DDAH2 – Putative hydrolase DDAH2, Bos taurus

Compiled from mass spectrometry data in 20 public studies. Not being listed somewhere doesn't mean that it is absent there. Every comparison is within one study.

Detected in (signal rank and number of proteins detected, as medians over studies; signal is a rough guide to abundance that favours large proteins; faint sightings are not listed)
- testis [rank 570 of 4400 (1 study)]
- liver [rank 260 of 720 (1 study)]
- submandibular gland [rank 560 of 3100 (1 study)]
- endometrial epithelial cells [rank 420 of 1700 (1 study)]
- rumen wall [rank 320 of 560 (1 study)]
- corpus luteum [rank 680 of 1700 (1 study)]
- rumen epithelium [rank 1000 of 3000 (1 study)]
- kidney [rank 1500 of 5200 (1 study)]
- anterior pituitary [rank 1300 of 3800 (1 study)]
- cerebral cortex [rank 790 of 1200 (1 study)]
- arcuate nucleus [rank 1500 of 4300 (1 study)]
- granulosa cells [rank 1500 of 4100 (1 study)]
- soft palate epithelial cells (Bos taurus with Foot-and-mouth disease virus) [rank 1400 of 2400 (1 study)]
- sperm [rank 1700 of 2500 (1 study)]
- myoblasts [rank 3000 of 4800 (1 study)]

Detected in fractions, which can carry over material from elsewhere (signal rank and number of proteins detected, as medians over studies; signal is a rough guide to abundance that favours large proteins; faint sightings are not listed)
- blood serum, filter-retained particles [rank 230 of 1100 (1 study)]
- fetal bovine serum, small extracellular vesicles [rank 210 of 800 (1 study)]
- rod outer segments, membranes [rank 510 of 2900 (1 study)]
- uterine fluid, extracellular vesicles [rank 430 of 1600 (2 studies, 300 to 550)]

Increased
- pregnancy month >7 vs month 1-2, in corpus luteum of German Fleckvieh dairy cows: 1.7-fold (n=8)
- conventional differentiation medium vs undifferentiated myoblasts in myoblast medium, in primary bovine myoblast lines derived from skeletal muscle and expanded in culture: 3.2-fold (n=2)

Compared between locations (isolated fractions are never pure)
- outer cortex region 1 vs outer cortex region 2, in soluble fraction of lens cortex fiber cells from bovine lenses: 1.8-fold higher (n=4)